## Hydrogen peroxide-adapted versus parental Rhodotorula toruloides in late stationary phase on xylose

A Rhodotorula toruloides strain was evolved through repeated shake-flask passages in hydrogen peroxide, ending at 20 mmol/L. It was then grown in bioreactors on xylose with 20 mmol/L H2O2 added at the start. It was compared with the parental strain grown without peroxide, both in late stationary phase. Oxidative stress is thought to stimulate production of carotenoids, which are antioxidants. In this study, however, peroxide did not raise carotenoid content in the parental strain, whereas the adapted strain had about 2.3-fold more carotenoid than the parental strain.

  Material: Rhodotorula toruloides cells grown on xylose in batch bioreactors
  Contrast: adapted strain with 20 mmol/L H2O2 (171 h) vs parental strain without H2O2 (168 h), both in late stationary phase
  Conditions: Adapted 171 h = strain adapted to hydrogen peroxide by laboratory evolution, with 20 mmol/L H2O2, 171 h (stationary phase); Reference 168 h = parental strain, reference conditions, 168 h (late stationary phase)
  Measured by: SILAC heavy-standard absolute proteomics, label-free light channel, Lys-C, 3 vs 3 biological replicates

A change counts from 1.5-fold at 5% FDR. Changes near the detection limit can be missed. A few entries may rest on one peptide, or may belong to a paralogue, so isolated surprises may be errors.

Of 2949 proteins compared, 212 were higher and 159 lower in “Adapted 171 h” than in “Reference 168 h”.

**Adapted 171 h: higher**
Bromodomain-containing protein (RHTO_07793): 31×, 3/3 agree; Uncharacterized protein (RHTO_00154): 11×, 3/3 agree; Short-chain dehydrogenase/reductase SDR family protein (RHTO_02028): 10×, 3/3 agree; Allergen (RHTO_00203): 5.7×, 3/3 agree; Short-chain dehydrogenase/reductase SDR family protein (RHTO_08131): 5.5×, 3/3 agree; Inositol-3-phosphate synthase (RHTO_06468): 4.9×, 3/3 agree; Long-chain fatty alcohol oxidase, FAO1 (RHTO_01714): 4.5×, 2/2 agree; Catalase (RHTO_01370): 4.5×, 3/3 agree; Globin domain containing protein (RHTO_00185): 4×, 3/3 agree; C-signal (RHTO_05523): 3.7×, 3/3 agree; Uncharacterized protein (RHTO_06776): 3.5×, 3/3 agree; Alpha/beta hydrolase (RHTO_05441): 3.5×, 3/3 agree; Protein of glutathione-dependent formaldehyde-activating protein family (RHTO_02544): 3.5×, 3/3 agree; Phytoene dehydrogenase (RHTO_04602): 3.3×, 3/3 agree; Tropine dehydrogenase (RHTO_00459): 3.3×, 3/3 agree; Dienelactone hydrolase family protein (RHTO_05458): 3.1×, 3/3 agree; Salicylate hydroxylase (RHTO_06802): 3×, 3/3 agree; Short-chain dehydrogenase/reductase SDR family protein (RHTO_03877): 2.9×, 3/3 agree; Peroxiredoxin (Alkyl hydroperoxide reductase subunit C) (RHTO_05117): 2.8×, 3/3 agree; DNA polymerase gamma subunit 1 (RHTO_00831): 2.7×, 3/3 agree; Extracellular metalloproteinase (RHTO_04696): 2.7×, 3/3 agree; tRNA-dihydrouridine(47) synthase (RHTO_04341): 2.6×, 3/3 agree; Proteophosphoglycan ppg4 (RHTO_05526): 2.6×, 3/3 agree; DNA helicase (RHTO_02327): 2.6×, 3/3 agree; U2-associated protein SR140 (RHTO_06161): 2.6×, 2/2 agree; Ribulose-phosphate 3-epimerase (RHTO_05984): 2.6×, 3/3 agree; Uncharacterized protein (RHTO_06849): 2.6×, 3/3 agree; NAD-dependent epimerase/dehydratase (RHTO_04071): 2.5×, 3/3 agree; Phosphatidylglycerol/phosphatidylinositol transfer protein, Npc2p (RHTO_05148): 2.5×, 3/3 agree; Carbonic anhydrase (RHTO_01204): 2.4×, 3/3 agree.
Hva1_TUDOR domain-containing protein (RHTO_04675): 2.4×, 3/3 agree; Glycosyltransferase family 32 protein (RHTO_00840): 2.3×, 3/3 agree; Lipase, GDSL domain containing protein, carbohydrate Esterase Family 16 protein (RHTO_05485): 2.3×, 2/2 agree; HAD-superfamily hydrolase, subfamily IIB (RHTO_00769): 2.3×, 3/3 agree; Methyltransferase type 11 (RHTO_06720): 2.3×, 3/3 agree; NADPH dehydrogenase (RHTO_07180): 2.3×, 3/3 agree; Uncharacterized protein (RHTO_07593): 2.3×, 3/3 agree; Zinc finger, ZPR1-type protein (RHTO_02129): 2.3×, 3/3 agree; Urea carboxylase / allophanate hydrolase (RHTO_01350): 2.3×, 3/3 agree; Proteophosphoglycan ppg4 (RHTO_06731): 2.3×, 3/3 agree; Peripilin-like protein (RHTO_05627): 2.3×, 3/3 agree; Sidoreflexin (RHTO_05999): 2.2×, 3/3 agree; Protein of GFA family (RHTO_02771): 2.2×, 3/3 agree; M-phase inducer phosphatase, protein tyrosine phosphatase (RHTO_04304): 2.2×, 3/3 agree; Aldehyde dehydrogenase (RHTO_06724): 2.2×, 3/3 agree; UDP-galactopyranose mutase (RHTO_06773): 2.2×, 3/3 agree; Phytanoyl-CoA dioxygenase family protein (RHTO_05514): 2.2×, 3/3 agree; DNA repair protein rad18 (RHTO_03556): 2.2×, 2/2 agree; Elongation factor 3 (RHTO_06780): 2.2×, 3/3 agree; Arylacetamide deacetylase-like 2 (RHTO_04135): 2.2×, 3/3 agree; DNA repair protein rad8 (RHTO_01250): 2.2×, 3/3 agree; Alcohol dehydrogenase (NADP+) (RHTO_01922): 2.2×, 3/3 agree; C-1-tetrahydrofolate synthase (RHTO_02988): 2.1×, 3/3 agree; Uncharacterized protein (RHTO_02888): 2.1×, 3/3 agree; DNA ligase (RHTO_05499): 2.1×, 3/3 agree; Fatty acid synthase subunit beta, fungi type (RHTO_02032): 2.1×, 3/3 agree; AMFR protein (RHTO_06812): 2.1×, 3/3 agree; Elongation factor G, mitochondrial (MEF1): 2.1×, 3/3 agree; Transcription regulator PAB1642 (RHTO_06748): 2.1×, 3/3 agree; MOSC domain containing protein (RHTO_06793): 2.1×, 3/3 agree.
Alpha/beta hydrolase, epoxide hydrolase-like protein (RHTO_05515): 2.1×, 3/3 agree; Gamma-glutamylcyclotransferase (RHTO_01306): 2.1×, 2/2 agree; DnaJ family protein (RHTO_03145): 2.1×, 3/3 agree; Isochorismatase-like domain containing protein (RHTO_05025): 2.1×, 3/3 agree; Uncharacterized protein (RHTO_05954): 2.1×, 3/3 agree; 3-ketoacyl-CoA thiolase (POT1) (RHTO_02848): 2.1×, 3/3 agree; Fatty acid synthase subunit alpha, fungi type (RHTO_02139): 2.1×, 3/3 agree; Protein of carbonic anhydrase family (RHTO_05150): 2×, 3/3 agree; Elongation factor Tu (RHTO_05162): 2×, 3/3 agree; Trimethyllysine dioxygenase (RHTO_04134): 2×, 3/3 agree; Survival factor 1 (RHTO_04583): 2×, 3/3 agree; Malate dehydrogenase (RHTO_04363): 2×, 3/3 agree; Siderophore biosynthesis protein (RHTO_06449): 2×, 3/3 agree; Arginase (RHTO_05160): 2×, 3/3 agree; Vesicle-associated membrane protein 4, synaptobrevin (RHTO_01376): 2×, 3/3 agree; Cytochrome b mrna processing protein, CBP4 (RHTO_04348): 2×, 3/3 agree; Adenylyl-sulfate kinase (RHTO_02079): 1.9×, 3/3 agree; Aldo/keto reductase (RHTO_00641): 1.9×, 3/3 agree; Uncharacterized protein (RHTO_06754): 1.9×, 3/3 agree; MFS monosaccharide transporter (RHTO_03685): 1.9×, 2/2 agree; Mitochondrial carrier protein, GTP/GDP transporter (RHTO_06703): 1.9×, 3/3 agree; S-adenosylmethionine decarboxylase (RHTO_05506): 1.9×, 3/3 agree; A-pheromone processing metallopeptidase ste23 (RHTO_03160): 1.9×, 3/3 agree; Thiosulfate/3-mercaptopyruvate sulfurtransferase (RHTO_05136): 1.9×, 3/3 agree; Kinetochore-Ndc80 subunit Spc24 (RHTO_02853): 1.9×, 2/2 agree; E3 SUMO-protein ligase nse2 (RHTO_03492): 1.9×, 3/3 agree; Actin-binding, cofilin/tropomyosin type domain containing protein (RHTO_00733): 1.9×, 3/3 agree; PX domain-containing protein (RHTO_01672): 1.9×, 3/3 agree; Protein of pyridoxal phosphate phosphatase-related family (RHTO_00822): 1.9×, 3/3 agree; Aryl-alcohol dehydrogenase (RHTO_03075): 1.9×, 3/3 agree.
Aromatic-L-amino-acid decarboxylase (RHTO_02698): 1.9×, 3/3 agree; Indigoidine synthase A family protein (RHTO_02648): 1.9×, 3/3 agree; DUF250 domain contaning protein (RHTO_02790): 1.8×, 3/3 agree; Aldo-keto reductase (RHTO_00602): 1.8×, 3/3 agree; tRNA (guanine(26)-N(2))-dimethyltransferase (RHTO_05479): 1.8×, 3/3 agree; Uracil phosphoribosyltransferase (RHTO_01067): 1.8×, 3/3 agree; Citrate synthase (RHTO_06406): 1.8×, 3/3 agree; TatD DNase family protein (RHTO_00701): 1.8×, 3/3 agree; Mitochondrial hypoxia induced protein domain protein (RHTO_05290): 1.8×, 3/3 agree; Homoisocitrate dehydrogenase (RHTO_06717): 1.8×, 3/3 agree; Mannose-6-phosphate isomerase (RHTO_04622): 1.8×, 3/3 agree; Alcohol dehydrogenase (RHTO_04685): 1.8×, 3/3 agree; Acetyl-CoA C-acetyltransferase (RHTO_02048): 1.8×, 3/3 agree; Isocitrate dehydrogenase (NADP+), mitochondrial (RHTO_04315): 1.8×, 3/3 agree; Proteophosphoglycan ppg1 (RHTO_04595): 1.8×, 3/3 agree; Alpha/beta hydrolase (RHTO_02003): 1.8×, 3/3 agree; Thioredoxin fold domain protein (RHTO_02103): 1.8×, 3/3 agree; Histone-binding protein (RHTO_02135): 1.8×, 3/3 agree; GDSL Lipase/Acylhydrolase family protein (RHTO_02861): 1.8×, 3/3 agree; 4-nitrophenylphosphatase (RHTO_00841): 1.8×, 3/3 agree; Chromo domain containing protein (RHTO_05969): 1.8×, 3/3 agree; Thiamine-phosphate diphosphorylase / hydroxyethylthiazole kinase (RHTO_05129): 1.8×, 3/3 agree; Methionyl-tRNA formyltransferase (RHTO_00624): 1.8×, 3/3 agree; C6 transcription factor (RHTO_04578): 1.8×, 3/3 agree; Adenine phosphoribosyltransferase (RHTO_05149): 1.8×, 3/3 agree; Beta-1,3-mannanase (RHTO_05712): 1.8×, 3/3 agree; UDP-glucose 6-dehydrogenase (RHTO_00749): 1.8×, 3/3 agree; Thiamine biosynthesis protein Nmt1 (RHTO_04330): 1.8×, 3/3 agree; Rhodocoxin reductase (RHTO_06480): 1.8×, 3/3 agree; Alcohol dehydrogenase (RHTO_01725): 1.8×, 3/3 agree.
Exportin-T (RHTO_05498): 1.8×, 3/3 agree; Ubiquitin system component Cue (RHTO_02990): 1.7×, 3/3 agree; AAA family ATPase (RHTO_06566): 1.7×, 3/3 agree; Elongation factor 1-gamma (RHTO_03922): 1.7×, 3/3 agree; Phosphoserine aminotransferase (RHTO_03027): 1.7×, 3/3 agree; Aryl-alcohol dehydrogenase (RHTO_05962): 1.7×, 3/3 agree; Monothiol glutaredoxin-5 (RHTO_05219): 1.7×, 3/3 agree; Uncharacterized protein (RHTO_05067): 1.7×, 3/3 agree; Glutamate carboxypeptidase II (RHTO_04355): 1.7×, 3/3 agree; Thyroid adenoma-associated protein-like protein (RHTO_04141): 1.7×, 3/3 agree; Kelch repeat containing protein (RHTO_06779): 1.7×, 3/3 agree; mRNA processing-related protein (RHTO_02828): 1.7×, 3/3 agree; Nuclear distribution protein PAC1 (PAC1): 1.7×, 3/3 agree; Zinc finger protein 706 (RHTO_00662): 1.7×, 3/3 agree; Zinc-binding oxidoreductase CipB (RHTO_05094): 1.7×, 3/3 agree; Cytochrome c (RHTO_05208): 1.7×, 3/3 agree; Asparaginyl-trna synthetase (RHTO_04575): 1.7×, 3/3 agree; Zinc-binding oxidoreductase ToxD (RHTO_04831): 1.7×, 3/3 agree; Cell division control protein Cdc28 (RHTO_00671): 1.7×, 3/3 agree; NAD dependent oxidoreductase (RHTO_02712): 1.7×, 3/3 agree; Sterol 24-C-methyltransferase (RHTO_00856): 1.7×, 3/3 agree; Isopentenyl-diphosphate delta-isomerase (RHTO_05138): 1.7×, 3/3 agree; White collar 2 protein (RHTO_02844): 1.7×, 3/3 agree; Ubiquitin carboxyl-terminal hydrolase 4/11/15 (RHTO_05201): 1.7×, 3/3 agree; Glycosyltransferase family 90 protein (RHTO_06787): 1.6×, 3/3 agree; Phosphotyrosine protein phosphatase (RHTO_07238): 1.6×, 3/3 agree; TRAPP complex subunit Bet5 (RHTO_06232): 1.6×, 2/2 agree; CCCH zinc finger and SMR domain containing protein (RHTO_01991): 1.6×, 3/3 agree; Very-long-chain 3-oxoacyl-CoA reductase (RHTO_05562): 1.6×, 3/3 agree; GTP cyclohydrolase I (RHTO_06809): 1.6×, 3/3 agree.
Succinate dehydrogenase assembly factor 2, mitochondrial (RHTO_07066): 1.6×, 3/3 agree; Aspartate-semialdehyde dehydrogenase (RHTO_06811): 1.6×, 3/3 agree; Autophagic serine protease Alp2 (RHTO_05541): 1.6×, 3/3 agree; D-arabinitol dehydrogenase (RHTO_07844): 1.6×, 3/3 agree; Glycosyltransferase family 90 protein (RHTO_06824): 1.6×, 3/3 agree; ATP synthase mitochondrial f1 complex assembly factor 2 (RHTO_02911): 1.6×, 3/3 agree; Signal peptidase complex subunit 2 (RHTO_04324): 1.6×, 3/3 agree; 26S proteasome non-ATPase regulatory subunit 10 (RHTO_00713): 1.6×, 3/3 agree; Succinate-semialdehyde dehydrogenase (RHTO_02062): 1.6×, 3/3 agree; COPII-coated vesicle membrane protein (RHTO_05451): 1.6×, 3/3 agree; RAS small monomeric GTPase Rab6 (RHTO_02821): 1.6×, 3/3 agree; Ubiquitin carboxyl-terminal hydrolase (RHTO_02980): 1.6×, 3/3 agree; Sulfide:quinone oxidoreductase, mitochondrial (RHTO_01920): 1.6×, 3/3 agree; Zinc-type alcohol dehydrogenase (RHTO_07889): 1.6×, 3/3 agree; Peptide-methionine (R)-S-oxide reductase (RHTO_04589): 1.6×, 3/3 agree; Uncharacterized protein (RHTO_01801): 1.6×, 3/3 agree; NAD-dependent protein deacetylase (RHTO_00803): 1.6×, 3/3 agree; 3-hydroxyacyl-CoA dehyrogenase (RHTO_05520): 1.6×, 3/3 agree; Imidazoleglycerol-phosphate dehydratase (RHTO_02077): 1.6×, 3/3 agree; Cytochrome c oxidase assembly protein COX19 (RHTO_02886): 1.6×, 3/3 agree; Glutathione S-transferase (RHTO_07569): 1.6×, 3/3 agree; Ketol-acid reductoisomerase (RHTO_04566): 1.6×, 3/3 agree; Arginine biosynthesis bifunctional protein ArgJ, mitochondrial (RHTO_05134): 1.6×, 3/3 agree; Triosephosphate isomerase (RHTO_01329): 1.6×, 3/3 agree; 5-formyltetrahydrofolate cyclo-ligase (RHTO_04964): 1.6×, 3/3 agree; Pre-mrna splicing factor 24 (RHTO_04357): 1.6×, 3/3 agree; Maleylacetoacetate isomerase (RHTO_05876): 1.6×, 3/3 agree; Short-chain dehydrogenase/reductase SDR family protein (RHTO_03628): 1.6×, 3/3 agree; Cystinosin/ERS1p repeat protein (RHTO_07883): 1.6×, 3/3 agree; Crossover junction endonuclease MUS81 (RHTO_05641): 1.6×, 3/3 agree.
D-arabinose 1-dehydrogenase (RHTO_05579): 1.6×, 3/3 agree; Exostosin-like protein, glycosyltransferase family 47 protein (RHTO_03069): 1.6×, 3/3 agree; 5-aminolevulinate synthase (RHTO_02047): 1.6×, 3/3 agree; Mitochondrial import inner membrane translocase subunit TIM44 (RHTO_04588): 1.6×, 3/3 agree; Aldo-keto reductase (RHTO_03817): 1.6×, 3/3 agree; Zinc alcohol dehydrogenase (RHTO_00661): 1.6×, 3/3 agree; Zuotin (RHTO_06807): 1.5×, 3/3 agree; Alpha/beta hydrolase fold-3 domain containing protein (RHTO_00805): 1.5×, 3/3 agree; Pre-mRNA-splicing factor ini1 (RHTO_02123): 1.5×, 3/3 agree; Allantoinase (RHTO_00639): 1.5×, 3/3 agree; 1-acyl-sn-glycerol-3-phosphate acyltransferase (RHTO_06718): 1.5×, 3/3 agree; Suppressor of G2 allele of SKP1 (RHTO_04606): 1.5×, 3/3 agree; L-xylulose reductase (RHTO_00373): 1.5×, 3/3 agree; Acetyl-CoA carboxylase (RHTO_02004): 1.5×, 3/3 agree; DNA replication factor A subunit Ssb3 (RHTO_04626): 1.5×, 3/3 agree; Cytokinin riboside 5-monophosphate phosphoribohydrolase LOG family protein (RHTO_03939): 1.5×, 3/3 agree; Mitochondrial import protein Pam17 (RHTO_03258): 1.5×, 3/3 agree; Ferrochelatase (RHTO_05995): 1.5×, 3/3 agree; Sulfite reductase (NADPH) hemoprotein beta-component (RHTO_02113): 1.5×, 3/3 agree; ATP-dependent Clp protease proteolytic subunit (RHTO_02085): 1.5×, 3/3 agree; Methylmalonate-semialdehyde dehydrogenase (RHTO_00385): 1.5×, 3/3 agree; Sulfate adenylyltransferase (MET3): 1.5×, 3/3 agree; Duf89 domain protein (RHTO_03385): 1.5×, 3/3 agree; Profilin (RHTO_01338): 1.5×, 3/3 agree; Optic atrophy 3-like family protein (RHTO_02777): 1.5×, 3/3 agree; Aspartate aminotransferase (RHTO_01027): 1.5×, 3/3 agree; Peptidyl-prolyl cis-trans isomerase (RHTO_05198): 1.5×, 3/3 agree; Zinc finger, PHD-type protein (RHTO_04360): 1.5×, 3/3 agree; 3-hydroxy-3-methylglutaryl coenzyme A synthase (RHTO_02305): 1.5×, 3/3 agree; Hydroxyacylglutathione hydrolase (RHTO_00838): 1.5×, 3/3 agree.
Uracil phosphoribosyltransferase (RHTO_06452): 1.5×, 3/3 agree; Argininosuccinate synthase (RHTO_05147): 1.5×, 3/3 agree.

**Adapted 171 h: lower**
60S ribosomal protein l28 (RHTO_03699): 4.5×, 3/3 agree; Uncharacterized protein (RHTO_06683): 4.2×, 3/3 agree; Uncharacterized protein (RHTO_05791): 4.2×, 2/2 agree; Uncharacterized protein (RHTO_05068): 4×, 3/3 agree; F-box and WD repeat domain containing protein (RHTO_07971): 3.8×, 3/3 agree; Histone H1/H5 (RHTO_02581): 3.6×, 3/3 agree; Peroxisomal 3,2-trans-enoyl-CoA isomerase (RHTO_06842): 3.3×, 2/2 agree; O-acetylhomoserine aminocarboxypropyltransferase (RHTO_02616): 3.3×, 3/3 agree.
Aldehyde dehydrogenase (RHTO_04310): 3.1×, 3/3 agree; Thioredoxin (RHTO_03771): 3.1×, 3/3 agree; Class II aldolase/adducin domain containing protein (RHTO_06020): 3.1×, 3/3 agree; 3-ketoacyl-coA thiolase peroxisomal A (RHTO_07118): 3×, 3/3 agree; NAD dependent oxidoreductase (RHTO_00049): 2.9×, 3/3 agree; NADH dehydrogenase [ubiquinone] 1 alpha subcomplex subunit 4 (RHTO_04283): 2.9×, 3/3 agree; Forkhead-associated domain histidine triad-like protein (RHTO_06907): 2.8×, 2/2 agree; 5-demethoxyubiquinone hydroxylase, mitochondrial (COQ7): 2.8×, 2/2 agree.
Isocitrate lyase (RHTO_05768): 2.7×, 3/3 agree; Uncharacterized protein (RHTO_07881): 2.7×, 3/3 agree; Benzyl alcohol dehydrogenase (RHTO_02673): 2.6×, 3/3 agree; Uncharacterized protein (RHTO_07163): 2.6×, 3/3 agree; Multifunctional beta-oxidation protein (RHTO_06581): 2.5×, 3/3 agree; Aspartic-type endopeptidase (RHTO_03618): 2.4×, 2/2 agree; Aldehyde dehydrogenase (NAD) (RHTO_05838): 2.3×, 3/3 agree; Uncharacterized protein (RHTO_00423): 2.3×, 3/3 agree.
Uncharacterized protein (RHTO_01273): 2.3×, 2/2 agree; Long-chain acyl-CoA synthetase (RHTO_04957): 2.2×, 3/3 agree; Nucleoporin Nup44 (RHTO_00861): 2.2×, 3/3 agree; Amidase family protein (RHTO_02266): 2.1×, 3/3 agree; Sulfite reductase (NADPH) flavoprotein alpha-component (RHTO_06769): 2.1×, 3/3 agree; Acyl-CoA dehydrogenase (RHTO_00397): 2.1×, 3/3 agree; FAD linked oxidase (RHTO_06241): 2.1×, 3/3 agree; Delta(3,5)-Delta(2,4)-dienoyl-CoA isomerase (RHTO_06002): 2×, 3/3 agree.
Uncharacterized protein (RHTO_02467): 2×, 3/3 agree; Dihydroxy-acid dehydratase (RHTO_08062): 2×, 3/3 agree; 40S ribosomal protein S26 (RHTO_05368): 2×, 3/3 agree; Acylaminoacyl-peptidase (RHTO_07634): 2×, 3/3 agree; Bifunctional dihydroflavonol 4-reductase/flavanone 4-reductase (RHTO_01716): 2×, 3/3 agree; Medium-chain acyl-CoA synthetase (RHTO_00197): 2×, 3/3 agree; MATH domain-containing protein (RHTO_07172): 1.9×, 2/2 agree; Sterol carrier protein 2 (RHTO_03609): 1.9×, 3/3 agree.
Alcohol dehydrogenase (RHTO_03062): 1.9×, 3/3 agree; Beta-lactamase (RHTO_02747): 1.9×, 3/3 agree; MFS sugar transporter (RHTO_07444): 1.9×, 3/3 agree; Acyl-CoA dehydrogenase (RHTO_05970): 1.9×, 3/3 agree; SNF2-related helicase (RHTO_00343): 1.9×, 3/3 agree; TPR domain containing protein (RHTO_02322): 1.9×, 2/2 agree; Gluconate 5-dehydrogenase (RHTO_07550): 1.9×, 3/3 agree; 40S ribosomal protein s29 (RHTO_08151): 1.9×, 3/3 agree.
Acyl-CoA dehydrogenase (RHTO_01625): 1.9×, 3/3 agree; Large subunit ribosomal protein L40e (RHTO_03705): 1.9×, 3/3 agree; 60S ribosomal protein l44 (RHTO_06766): 1.9×, 3/3 agree; 60S ribosomal protein L29 (RHTO_02584): 1.9×, 3/3 agree; AGC/Akt protein kinase (RHTO_02191): 1.8×, 2/2 agree; 40S ribosomal protein S30 (RHTO_03081): 1.8×, 3/3 agree; Peroxisomal dehydratase (RHTO_01470): 1.8×, 3/3 agree; 5-coumarate-CoA ligase (RHTO_01778): 1.8×, 3/3 agree.
Stomatin family protein (RHTO_01200): 1.8×, 3/3 agree; Large subunit ribosomal protein L14e (RHTO_02373): 1.8×, 3/3 agree; Alpha/beta hydrolase, epoxide hydrolase-like protein (RHTO_00948): 1.8×, 3/3 agree; Glutathione S-transferase (RHTO_03923): 1.8×, 3/3 agree; Carnitine O-acetyltransferase (RHTO_00095): 1.8×, 3/3 agree; 40S ribosomal protein s14 (RHTO_04216): 1.8×, 3/3 agree; 60S ribosomal protein l34 (RHTO_00469): 1.8×, 3/3 agree; 60S ribosomal protein l22 (RHTO_03161): 1.8×, 3/3 agree.
Alcohol dehydrogenase (RHTO_03098): 1.8×, 3/3 agree; Peroxisomal membrane protein Pmp47 (RHTO_01166): 1.8×, 3/3 agree; Acyl-CoA dehydrogenase (RHTO_06738): 1.8×, 3/3 agree; 40S ribosomal protein s28 (RHTO_01016): 1.8×, 3/3 agree; Phosphoenolpyruvate carboxykinase (ATP) (RHTO_07480): 1.8×, 3/3 agree; 60S ribosomal protein l43 (RHTO_05035): 1.8×, 3/3 agree; 60S ribosomal protein l26 (RHTO_02455): 1.8×, 3/3 agree; Phenylacetyl-CoA ligase (RHTO_05404): 1.8×, 3/3 agree.
Moybdenum cofactor oxidoreductase (RHTO_08169): 1.8×, 2/2 agree; Macrofage activating glycoprotein (RHTO_05661): 1.8×, 3/3 agree; 40S ribosomal protein s20 (RHTO_07911): 1.8×, 3/3 agree; 60S ribosomal protein l24 (RHTO_04048): 1.8×, 3/3 agree; 40S ribosomal protein s23 (RHTO_06010): 1.8×, 3/3 agree; 60S acidic ribosomal protein p2 (RHTO_02175): 1.8×, 3/3 agree; 60S ribosomal protein L36 (RHTO_03967): 1.7×, 3/3 agree; 60S ribosomal protein l23a (RHTO_07886): 1.7×, 3/3 agree.
40S ribosomal protein s25 (RHTO_02403): 1.7×, 3/3 agree; NmrA family transcriptional regulator (RHTO_04212): 1.7×, 3/3 agree; Phospholipase (RHTO_04526): 1.7×, 3/3 agree; Aldo-keto reductase (RHTO_00606): 1.7×, 3/3 agree; 40S ribosomal protein s22 (RHTO_06248): 1.7×, 3/3 agree; Quinone oxidoreductase (RHTO_04747): 1.7×, 3/3 agree; von Willebrand factor, type A domain containing protein (RHTO_03640): 1.7×, 3/3 agree; 40S ribosomal protein s15 (RHTO_02176): 1.7×, 3/3 agree.
Beta-glucosidase (RHTO_05582): 1.7×, 3/3 agree; 60S ribosomal protein l35 (RHTO_06792): 1.7×, 3/3 agree; Uncharacterized protein (RHTO_06275): 1.7×, 3/3 agree; 60S ribosomal protein l39 (RHTO_01933): 1.7×, 3/3 agree; Chaperone protein (RHTO_02627): 1.7×, 3/3 agree; 60S ribosomal protein l30 (RHTO_02009): 1.7×, 3/3 agree; Peroxisomal biogenesis factor 11 (RHTO_03603): 1.7×, 3/3 agree; Long-chain-alcohol oxidase (RHTO_06879): 1.7×, 3/3 agree.
ATP-dependent RNA helicase DBP10 (RHTO_06019): 1.7×, 3/3 agree; Calcium calmodulin-dependent protein kinase (RHTO_01388): 1.7×, 3/3 agree; 40S ribosomal protein s17 (RHTO_06249): 1.7×, 3/3 agree; Set and Cytidine deaminase-like domain containing protein (RHTO_05439): 1.6×, 2/2 agree; 60S ribosomal protein l32 (RHTO_05103): 1.6×, 3/3 agree; 3-oxoacyl-[acyl-carrier protein] reductase (RHTO_03342): 1.6×, 3/3 agree; Ribosomal protein (RHTO_05301): 1.6×, 3/3 agree; Histone H3 (RHTO_04043): 1.6×, 3/3 agree.
Smr domain-containing protein (RHTO_05371): 1.6×, 3/3 agree; ThiJ/PfpI domain protein (RHTO_04781): 1.6×, 3/3 agree; Beta-ala-his dipeptidase (RHTO_07673): 1.6×, 3/3 agree; 37S ribosomal protein s24 (RHTO_01367): 1.6×, 3/3 agree; Formate dehydrogenase (RHTO_06042): 1.6×, 3/3 agree; mRNA cap guanine-N7 methyltransferase (RHTO_02766): 1.6×, 2/2 agree; 40S ribosomal protein S21 (RHTO_06994): 1.6×, 3/3 agree; 40S ribosomal protein s9 (RHTO_03637): 1.6×, 3/3 agree.
40S ribosomal protein s13 (RHTO_04326): 1.6×, 3/3 agree; Fumarate reductase flavoprotein subunit (RHTO_01560): 1.6×, 3/3 agree; 60S ribosomal protein l18 (RHTO_04114): 1.6×, 3/3 agree; Mitochondrial carrier protein (RHTO_08140): 1.6×, 3/3 agree; 60S ribosomal protein l12 (RHTO_07771): 1.6×, 3/3 agree; Arf GTPase activating protein (RHTO_04403): 1.6×, 3/3 agree; Malate synthase (RHTO_01459): 1.6×, 3/3 agree; 60S ribosomal protein l33 (RHTO_04592): 1.6×, 3/3 agree.
40S ribosomal protein S8 (RHTO_08150): 1.6×, 3/3 agree; Ribosomal protein L37 (RHTO_02116): 1.6×, 3/3 agree; Peptidase M20 domain-containing protein 2 (RHTO_02352): 1.6×, 3/3 agree; 60S ribosomal protein l7 (RHTO_03965): 1.6×, 3/3 agree; Uncharacterized protein (RHTO_06370): 1.6×, 3/3 agree; Antibiotic biosynthesis monooxygenase domain containing protein (RHTO_01176): 1.6×, 3/3 agree; Short/branched chain acyl-CoA dehydrogenase (RHTO_03594): 1.6×, 3/3 agree; 60S ribosomal protein l2 (RHTO_07868): 1.6×, 3/3 agree.
Glucose-repressible protein Grg1 (RHTO_05460): 1.6×, 3/3 agree; 60S ribosomal protein l16 (RHTO_03113): 1.6×, 3/3 agree; Large subunit ribosomal protein L7Ae (RHTO_03968): 1.6×, 3/3 agree; CCAAT-box-binding transcription factor (RHTO_05002): 1.6×, 3/3 agree; 40S ribosomal protein s19 (RHTO_05130): 1.5×, 3/3 agree; 60S ribosomal protein L27 (RHTO_06190): 1.5×, 3/3 agree; von Willebrand factor, type A domain containing protein (RHTO_03656): 1.5×, 3/3 agree; Histone H2A (RHTO_07734): 1.5×, 3/3 agree.
C2 domain protein (RHTO_04759): 1.5×, 3/3 agree; 60S ribosomal protein l3 (RHTO_07954): 1.5×, 3/3 agree; Short-chain dehydrogenase/reductase SDR family protein (RHTO_05377): 1.5×, 3/3 agree; Large subunit ribosomal protein L27Ae (RHTO_00632): 1.5×, 3/3 agree; 60S acidic ribosomal protein p1 (RHTO_02750): 1.5×, 3/3 agree; 60S ribosomal protein l19 (RHTO_04816): 1.5×, 3/3 agree; Proteophosphoglycan ppg4 (RHTO_03179): 1.5×, 3/3 agree; Nucleoprotein TPR (RHTO_07472): 1.5×, 3/3 agree.
Arp2/3 complex subunit Arc16 (RHTO_05248): 1.5×, 3/3 agree; Acetyl-coenzyme A synthetase (RHTO_08027): 1.5×, 3/3 agree; 60S ribosomal protein l11 (RHTO_05617): 1.5×, 3/3 agree; 40S ribosomal protein s2 (RHTO_07683): 1.5×, 3/3 agree; 40S ribosomal protein s16 (RHTO_05447): 1.5×, 3/3 agree; Large subunit ribosomal protein L31e (RHTO_04593): 1.5×, 3/3 agree; Minichromosome maintenance protein 1 (RHTO_04199): 1.5×, 3/3 agree; Acyl-CoA dehydrogenase (RHTO_05797): 1.5×, 3/3 agree.
Cell division cycle 14 (RHTO_00867): 1.5×, 2/2 agree; 40S ribosomal protein s10 (RHTO_00354): 1.5×, 3/3 agree; CCR4-NOT transcription complex subunit 4 (RHTO_06124): 1.5×, 3/3 agree; 60S ribosomal protein l2 (RHTO_05917): 1.5×, 3/3 agree; Uncharacterized protein (RHTO_02024): 1.5×, 3/3 agree; TPR domain containing protein (RHTO_01035): 1.5×, 3/3 agree; Phosphatase activator (RHTO_04663): 1.5×, 3/3 agree.

Catalase, peroxiredoxin and phytoene dehydrogenase, a carotenoid biosynthesis enzyme, are higher in the adapted strain. Several peroxisomal beta-oxidation enzymes and isocitrate lyase are lower, including 3-ketoacyl-CoA thiolase, the multifunctional beta-oxidation protein and 3,2-trans-enoyl-CoA isomerase. The adapted strain and peroxide exposure are combined here, so the effects of evolved genetic changes cannot be separated from those of the peroxide.